## Itpkc, Inositol-trisphosphate 3-kinase C, Rattus norvegicus

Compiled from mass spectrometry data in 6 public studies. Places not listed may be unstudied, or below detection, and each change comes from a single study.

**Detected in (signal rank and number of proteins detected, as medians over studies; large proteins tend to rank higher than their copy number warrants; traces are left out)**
- muscle | #150 of 1400 (1 study)
- hippocampus | #5200 of 8900 (2 studies, 3800 to 6500)
- heart primordium | #4700 of 7200 (1 study)
- INS-1E cells | #5800 of 10000 (1 study)

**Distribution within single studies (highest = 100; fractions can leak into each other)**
- fractions of INS-1E cells: cytoplasm 100, whole 41, nucleus 24

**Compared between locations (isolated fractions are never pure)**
- cytoplasm vs total lysate [Rattus norvegicus INS-1E cells]: 1.8x higher (n=3)
- skeletal muscle vs liver, both fresh frozen [Rattus norvegicus]: quantified only in muscle frozen (n=4)

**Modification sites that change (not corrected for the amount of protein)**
- S211 phosphorylation (Q80ZG2): cyclosporine A (3 days) vs saline vehicle [kidney of Wistar rats]: 2.3x higher (n=4)
- S211 phosphorylation (Q80ZG2): cyclosporine A (3 weeks) vs saline vehicle [kidney of Wistar rats]: 2.7x higher (n=4)